Escherichia coli biofilm metabolites at 0.50% versus 0.01% magnesium sulfate

This comparison covers Escherichia coli biofilms grown for 72 h at 30°C in colony-forming antigen medium, a rich casamino acid and yeast extract broth, supplemented with either a high or a low amount of magnesium sulfate. Cells from washed biofilms were extracted in cold methanol and acetonitrile and measured by targeted LC-MS/MS in positive ion mode. Magnesium is needed by many enzymes and stabilises the bacterial outer membrane, and the experiment probes how it shapes biofilm metabolism.

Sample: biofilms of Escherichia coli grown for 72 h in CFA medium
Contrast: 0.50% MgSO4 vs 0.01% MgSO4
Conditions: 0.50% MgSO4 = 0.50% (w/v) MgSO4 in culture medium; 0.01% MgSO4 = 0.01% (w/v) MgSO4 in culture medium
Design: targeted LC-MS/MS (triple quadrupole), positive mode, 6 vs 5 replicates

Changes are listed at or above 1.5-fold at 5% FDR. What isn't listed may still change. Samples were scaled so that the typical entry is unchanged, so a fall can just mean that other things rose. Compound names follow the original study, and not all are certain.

Of 77 compounds compared, 8 were higher and 13 lower in “0.50% MgSO4” than in “0.01% MgSO4”.

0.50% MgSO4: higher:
Molecule,Fold
Glutathione disulfide,11x
Glutathione,6.5x
Pyridoxal 5'-phosphate,2.3x
Thiamine,2.3x
Phosphoenolpyruvic acid,2.3x
Citrulline,2.2x
Glutamic acid,1.9x
Biotin,1.8x

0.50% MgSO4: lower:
Metabolite,Fold
GABA,6.8x
Inosine,5x
Hypoxanthine,3.2x
Dephospho-CoA,2.9x
dGMP,2.5x
Cytidine,2.3x
Pyridoxal,2x
Isonicotinic acid or Nicotinic acid,2x
IMP,2x
AMP,1.8x
Choline,1.7x
Methionine,1.6x
Tryptophan,1.5x

Purine metabolites are lower at the highest magnesium dose, with inosine, hypoxanthine and the nucleotides IMP, AMP and dGMP all down, while glutathione and glutathione disulfide are up. GABA falls nearly sevenfold as glutamate rises, consistent with less flux through glutamate decarboxylase. Differences in how much biofilm forms at each magnesium level may contribute to these shifts.